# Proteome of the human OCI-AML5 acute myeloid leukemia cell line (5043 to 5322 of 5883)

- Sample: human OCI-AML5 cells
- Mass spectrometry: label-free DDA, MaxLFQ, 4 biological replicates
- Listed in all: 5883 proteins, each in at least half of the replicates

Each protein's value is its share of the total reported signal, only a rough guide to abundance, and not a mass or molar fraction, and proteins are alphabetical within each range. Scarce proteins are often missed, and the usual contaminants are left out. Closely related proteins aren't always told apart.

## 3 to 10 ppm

| Gene name | Protein name |
| --- | --- |
| ABL1 | Tyrosine-protein kinase ABL1 |
| ACAD10 | Acyl-CoA dehydrogenase family member 10 |
| ACBD5 | Acyl-CoA-binding domain-containing protein 5 |
| ACSF2 | Medium-chain acyl-CoA ligase ACSF2, mitochondrial |
| ADAM15 | Disintegrin and metalloproteinase domain-containing protein 15 |
| ALG11 | GDP-Man:Man(3)GlcNAc(2)-PP-Dol alpha-1,2-mannosyltransferase |
| ALG9 | Alpha-1,2-mannosyltransferase ALG9 |
| ANK2 | Ankyrin-2 |
| ANKRD46 | Ankyrin repeat domain-containing protein 46 |
| ANKRD54 | Ankyrin repeat domain-containing protein 54 |
| ARHGAP26 | Rho GTPase-activating protein 26 |
| ARHGAP27 | Rho GTPase-activating protein 27 |
| ARL6IP6 | ADP-ribosylation factor-like protein 6-interacting protein 6 |
| ATAD5 | ATPase family AAA domain-containing protein 5 |
| ATF7IP | Activating transcription factor 7-interacting protein 1 |
| ATP11A | Phospholipid-transporting ATPase IH |
| ATPAF1 | ATP synthase mitochondrial F1 complex assembly factor 1 |
| ATRN | Attractin |
| BET1 | BET1 homolog |
| BLTP3A | Bridge-like lipid transfer protein family member 3A |
| BMP2K | BMP-2-inducible protein kinase |
| BRCA1 | Breast cancer type 1 susceptibility protein |
| CBX2 | Chromobox protein homolog 2 |
| CC2D1B | Coiled-coil and C2 domain-containing protein 1B |
| CCDC90B | Coiled-coil domain-containing protein 90B, mitochondrial |
| CCNL2 | Cyclin-L2 |
| CCNY | Cyclin-Y |
| CCP110 | Centriolar coiled-coil protein of 110 kDa |
| CD276 | CD276 antigen |
| CD58 | Lymphocyte function-associated antigen 3 |
| CD68 | Macrosialin |
| CDCA5 | Sororin |
| CDK5RAP1 | Mitochondrial tRNA methylthiotransferase CDK5RAP1 |
| CDK5RAP2 | CDK5 regulatory subunit-associated protein 2 |
| CEBPA | CCAAT/enhancer-binding protein alpha |
| CEBPB | CCAAT/enhancer-binding protein beta |
| CENPH | Centromere protein H |
| CENPM | Centromere protein M |
| CEP44 | Centrosomal protein of 44 kDa |
| CEP57 | Centrosomal protein of 57 kDa |
| CEP97 | Centrosomal protein of 97 kDa |
| CETN2 | Centrin-2 |
| CHCHD1 | Small ribosomal subunit protein mS37 |
| CHKA | Choline kinase alpha |
| CINP | Cyclin-dependent kinase 2-interacting protein |
| CLEC12A | C-type lectin domain family 12 member A |
| CLN3 | Battenin |
| CNNM3 | Metal transporter CNNM3 |
| COQ3 | Ubiquinone biosynthesis O-methyltransferase, mitochondrial |
| CST7 | Cystatin-F |
| CTPS2 | CTP synthase 2 |
| CWF19L2 | CWF19-like protein 2 |
| DAG1 | Dystroglycan 1 |
| DAPK3 | Death-associated protein kinase 3 |
| DHTKD1 | 2-oxoadipate dehydrogenase complex component E1 |
| DMAC2 | Distal membrane-arm assembly complex protein 2 |
| DPH6 | Diphthine--ammonia ligase |
| DPY19L1 | Protein C-mannosyl-transferase DPY19L1 |
| DTWD2 | tRNA-uridine aminocarboxypropyltransferase 2 |
| EARS2 | Nondiscriminating glutamyl-tRNA synthetase EARS2, mitochondrial |
| ELOVL5 | Very long chain fatty acid elongase 5 |
| EMC10 | ER membrane protein complex subunit 10 |
| EMILIN1 | EMILIN-1 |
| EOGT | EGF domain-specific O-linked N-acetylglucosamine transferase |
| EPC1 | Enhancer of polycomb homolog 1 |
| EPDR1 | Mammalian ependymin-related protein 1 |
| ERICH1 | Glutamate-rich protein 1 |
| ESS2 | Splicing factor ESS-2 homolog |
| EVI2B | Protein EVI2B |
| EYA3 | Protein phosphatase EYA3 |
| FAM234A | Protein FAM234A |
| FAR2 | Fatty acyl-CoA reductase 2 |
| FAS | Tumor necrosis factor receptor superfamily member 6 |
| FBRS | Probable fibrosin-1 |
| FIGNL1 | Fidgetin-like protein 1 |
| FLCN | Folliculin |
| FMNL2 | Formin-like protein 2 |
| FNDC3A | Fibronectin type-III domain-containing protein 3A |
| G6PC3 | Glucose-6-phosphatase 3 |
| GABPB2 | GA-binding protein subunit beta-2 |
| GALNS | N-acetylgalactosamine-6-sulfatase |
| GALNT14 | Polypeptide N-acetylgalactosaminyltransferase 14 |
| GBP5 | Guanylate-binding protein 5 |
| GDE1 | Glycerophosphodiester phosphodiesterase 1 |
| GEMIN8 | Gem-associated protein 8 |
| GIPC1 | PDZ domain-containing protein GIPC1 |
| GOLM2 | Protein GOLM2 |
| GPAT4 | Glycerol-3-phosphate acyltransferase 4 |
| GPATCH1 | G patch domain-containing protein 1 |
| GPN3 | GPN-loop GTPase 3 |
| GPR108 | Protein GPR108 |
| GPT2 | Alanine aminotransferase 2 |
| GSTA2/GSTA1/GSTA3/… | Glutathione S-transferase A2 |
| GTF2H4 | General transcription factor IIH subunit 4 |
| GTF3A | Transcription factor IIIA |
| GTPBP6 | Putative GTP-binding protein 6 |
| GTPBP8 | GTP-binding protein 8 |
| H7C417 | CRAL-TRIO domain-containing protein |
| HAUS5 | HAUS augmin-like complex subunit 5 |
| HDAC7 | Histone deacetylase 7 |
| HEATR6 | HEAT repeat-containing protein 6 |
| HSD17B7 | 3-keto-steroid reductase/17-beta-hydroxysteroid dehydrogenase 7 |
| HSD17B8 | (3R)-3-hydroxyacyl-CoA dehydrogenase |
| IFIT3 | Interferon-induced protein with tetratricopeptide repeats 3 |
| IGF1R | Insulin-like growth factor 1 receptor |
| IL1RN | Interleukin-1 receptor antagonist protein |
| ITGB7 | Integrin beta-7 |
| ITM2B | Integral membrane protein 2B |
| JARID2 | Protein Jumonji |
| L3MBTL3 | Lethal(3)malignant brain tumor-like protein 3 |
| LDLRAP1 | Low density lipoprotein receptor adapter protein 1 |
| LENG1 | Leukocyte receptor cluster member 1 |
| LIMA1 | LIM domain and actin-binding protein 1 |
| LIX1L | LIX1-like protein |
| LMAN2L | VIP36-like protein |
| LPCAT4 | Lysophospholipid acyltransferase LPCAT4 |
| LRIF1 | Ligand-dependent nuclear receptor-interacting factor 1 |
| LYRM4 | LYR motif-containing protein 4 |
| MAF1 | Repressor of RNA polymerase III transcription MAF1 homolog |
| MAN1A1 | Mannosyl-oligosaccharide 1,2-alpha-mannosidase IA |
| MAN1B1 | Endoplasmic reticulum mannosyl-oligosaccharide 1,2-alpha-mannosidase |
| MAP3K1 | Mitogen-activated protein kinase kinase kinase 1 |
| MAU2 | MAU2 chromatid cohesion factor homolog |
| MED10 | Mediator of RNA polymerase II transcription subunit 10 |
| MIB1 | E3 ubiquitin-protein ligase MIB1 |
| MICU2 | Calcium uptake protein 2, mitochondrial |
| MIEF1 | Mitochondrial dynamics protein MIEF1 |
| MLF2 | Myeloid leukemia factor 2 |
| MLLT10 | Protein AF-10 |
| MMGT1 | ER membrane protein complex subunit 5 |
| MND1 | Meiotic nuclear division protein 1 homolog |
| MON1B | Vacuolar fusion protein MON1 homolog B |
| MRM2 | rRNA methyltransferase 2, mitochondrial |
| MRPL35 | Large ribosomal subunit protein bL35m |
| MRPL51 | Large ribosomal subunit protein mL51 |
| MSL1 | Male-specific lethal 1 homolog |
| MSL2 | E3 ubiquitin-protein ligase MSL2 |
| MTHFSD | Methenyltetrahydrofolate synthase domain-containing protein |
| MTNAP1 | Mitochondrial nucleoid-associated protein 1 |
| NAA38 | N-alpha-acetyltransferase 38, NatC auxiliary subunit |
| NAIP | Baculoviral IAP repeat-containing protein 1 |
| NCOA4 | Nuclear receptor coactivator 4 |
| NEPRO | Nucleolus and neural progenitor protein |
| NFATC3 | Nuclear factor of activated T-cells, cytoplasmic 3 |
| NFIX | Nuclear factor 1 X-type |
| NFKBIA | NF-kappa-B inhibitor alpha |
| NLRX1 | NLR family member X1 |
| NOL12 | Nucleolar protein 12 |
| NOMO1 | BOS complex subunit NOMO1 |
| NR2C2 | Nuclear receptor subfamily 2 group C member 2 |
| NUBPL | Iron-sulfur cluster transfer protein NUBPL |
| NUDT18 | 8-oxo-dGDP phosphatase NUDT18 |
| ORMDL1 | ORM1-like protein 1 |
| OSBPL11 | Oxysterol-binding protein-related protein 11 |
| OXLD1 | Oxidoreductase-like domain-containing protein 1 |
| OXNAD1 | Oxidoreductase NAD-binding domain-containing protein 1 |
| PAN2 | PAN2-PAN3 deadenylation complex catalytic subunit PAN2 |
| PARG | Poly(ADP-ribose) glycohydrolase |
| PCGF6 | Polycomb group RING finger protein 6 |
| PDCL | Phosducin-like protein |
| PDE3B | cGMP-inhibited 3',5'-cyclic phosphodiesterase 3B |
| PDF | Peptide deformylase, mitochondrial |
| PDK3 | [Pyruvate dehydrogenase (acetyl-transferring)] kinase isozyme 3, mitochondrial |
| PHACTR4 | Phosphatase and actin regulator 4 |
| PHF23 | PHD finger protein 23 |
| PIBF1 | Progesterone-induced-blocking factor 1 |
| PIGN | GPI ethanolamine phosphate transferase 1 |
| PIGO | GPI ethanolamine phosphate transferase 3, catalytic subunit |
| PIGU | GPI-anchor transamidase component PIGU |
| PLAUR | Urokinase plasminogen activator surface receptor |
| PLCL2 | Inactive phospholipase C-like protein 2 |
| PLEKHF1 | Pleckstrin homology domain-containing family F member 1 |
| PNPLA2 | Patatin-like phospholipase domain-containing protein 2 |
| POLR3F | DNA-directed RNA polymerase III subunit RPC6 |
| PPFIA3 | Liprin-alpha-3 |
| PPFIBP1 | Liprin-beta-1 |
| PPFIBP2 | Liprin-beta-2 |
| PPP1R3D | Protein phosphatase 1 regulatory subunit 3D |
| PPP2R2D | Serine/threonine-protein phosphatase 2A 55 kDa regulatory subunit B delta isoform |
| PRKD2 | Serine/threonine-protein kinase D2 |
| PRKRIP1 | PRKR-interacting protein 1 |
| PRUNE1 | Exopolyphosphatase PRUNE1 |
| PSD4 | PH and SEC7 domain-containing protein 4 |
| PSMG3 | Proteasome assembly chaperone 3 |
| PTGR2 | Prostaglandin reductase 2 |
| PTPRG | Receptor-type tyrosine-protein phosphatase gamma |
| PURB | Transcriptional regulator protein Pur-beta |
| PUS7L | Pseudouridylate synthase PUS7L |
| PXMP2 | Peroxisomal membrane protein 2 |
| PYROXD1 | Pyridine nucleotide-disulfide oxidoreductase domain-containing protein 1 |
| RABL2B/RABL2A | Rab-like protein 2B |
| RAC3 | Ras-related C3 botulinum toxin substrate 3 |
| RAD54L2 | Helicase ARIP4 |
| RAP1GAP2 | Rap1 GTPase-activating protein 2 |
| RASSF4 | Ras association domain-containing protein 4 |
| RBBP9 | Serine hydrolase RBBP9 |
| RBM15B | Putative RNA-binding protein 15B |
| RBM38/RBM24 | RNA-binding protein 38 |
| RBM4B | RNA-binding protein 4B |
| RBMXL1 | RNA binding motif protein, X-linked-like-1 |
| RIOK3 | Serine/threonine-protein kinase RIO3 |
| RNF138 | E3 ubiquitin-protein ligase RNF138 |
| RNF169 | E3 ubiquitin-protein ligase RNF169 |
| RNF5 | E3 ubiquitin-protein ligase RNF5 |
| RNPC3 | RNA-binding region-containing protein 3 |
| RP9 | Retinitis pigmentosa 9 protein |
| RPS6KB2 | Ribosomal protein S6 kinase beta-2 |
| RUNX2 | Runt-related transcription factor 2 |
| RWDD4 | RWD domain-containing protein 4 |
| SCAMP4 | Secretory carrier-associated membrane protein 4 |
| SDF2 | Stromal cell-derived factor 2 |
| SDHAF2 | Succinate dehydrogenase assembly factor 2, mitochondrial |
| SDHAF4 | Succinate dehydrogenase assembly factor 4, mitochondrial |
| SDSL | Serine dehydratase-like |
| SEC61G | Protein transport protein Sec61 subunit gamma |
| SENP7 | Sentrin-specific protease 7 |
| SERINC1 | Serine incorporator 1 |
| SIKE1 | Suppressor of IKBKE 1 |
| SINHCAF | SIN3-HDAC complex-associated factor |
| SIRT1 | NAD-dependent protein deacetylase sirtuin-1 |
| SKA3 | Spindle and kinetochore-associated protein 3 |
| SKI | Ski oncogene |
| SLC25A15 | Mitochondrial ornithine transporter 1 |
| SLC27A1 | Long-chain fatty acid transport protein 1 |
| SLC2A3/SLC2A14 | Solute carrier family 2, facilitated glucose transporter member 3 |
| SLC30A9 | Proton-coupled zinc antiporter SLC30A9, mitochondrial |
| SLC35F6 | Solute carrier family 35 member F6 |
| SLC38A2 | Sodium-coupled neutral amino acid symporter 2 |
| SLC39A6 | Zinc transporter ZIP6 |
| SMG9 | Nonsense-mediated mRNA decay factor SMG9 |
| SNX20 | Sorting nexin-20 |
| SPATS2 | Spermatogenesis-associated serine-rich protein 2 |
| SPINT1 | Kunitz-type protease inhibitor 1 |
| STAMBPL1 | AMSH-like protease |
| STIM2 | Stromal interaction molecule 2 |
| STX10 | Syntaxin-10 |
| SUPT4H1 | Transcription elongation factor SPT4 |
| SYNJ2BP | Synaptojanin-2-binding protein |
| SYVN1 | E3 ubiquitin-protein ligase synoviolin |
| TAF12 | Transcription initiation factor TFIID subunit 12 |
| TAF5L | TAF5-like RNA polymerase II p300/CBP-associated factor-associated factor 65 kDa subunit 5L |
| TANGO6 | Transport and Golgi organization protein 6 homolog |
| TAOK1 | Serine/threonine-protein kinase TAO1 |
| TCAF1 | TRPM8 channel-associated factor 1 |
| TEC | Tyrosine-protein kinase Tec |
| TEFM | Transcription elongation factor, mitochondrial |
| THAP11 | THAP domain-containing protein 11 |
| THEMIS2 | Protein THEMIS2 |
| TMEM259 | Membralin |
| TMEM69 | Transmembrane protein 69 |
| TMTC3 | Protein O-mannosyl-transferase TMTC3 |
| TMUB1 | Transmembrane and ubiquitin-like domain-containing protein 1 |
| TNRC6B | Trinucleotide repeat-containing gene 6B protein |
| TNS1 | Tensin-1 |
| TOMM40L | Mitochondrial import receptor subunit TOM40B |
| TOP3B | DNA topoisomerase 3-beta-1 |
| TRIM41 | E3 ubiquitin-protein ligase TRIM41 |
| TRNAU1AP | tRNA selenocysteine 1-associated protein 1 |
| TRPM2 | Transient receptor potential cation channel subfamily M member 2 |
| TRPV2 | Transient receptor potential cation channel subfamily V member 2 |
| TSEN34 | tRNA-splicing endonuclease subunit Sen34 |
| TXNDC15 | Thioredoxin domain-containing protein 15 |
| UBE2F | NEDD8-conjugating enzyme UBE2F |
| ULK3 | Serine/threonine-protein kinase ULK3 |
| USP1 | Ubiquitin carboxyl-terminal hydrolase 1 |
| USP28 | Ubiquitin carboxyl-terminal hydrolase 28 |
| UXS1 | UDP-glucuronic acid decarboxylase 1 |
| WDFY2 | WD repeat and FYVE domain-containing protein 2 |
| WDR41 | WD repeat-containing protein 41 |
| WDR83 | WD repeat domain-containing protein 83 |
| WEE1 | Wee1-like protein kinase |
| XPR1 | Solute carrier family 53 member 1 |
| XYLB | Xylulose kinase |
| YIF1A | Protein YIF1A |
| YIPF5 | Protein YIPF5 |
| ZFPL1 | Zinc finger protein-like 1 |
| ZNF384 | Zinc finger protein 384 |
| ZNF460 | Zinc finger protein 460 |
| ZNF609 | Zinc finger protein 609 |
| ZNF687 | Zinc finger protein 687 |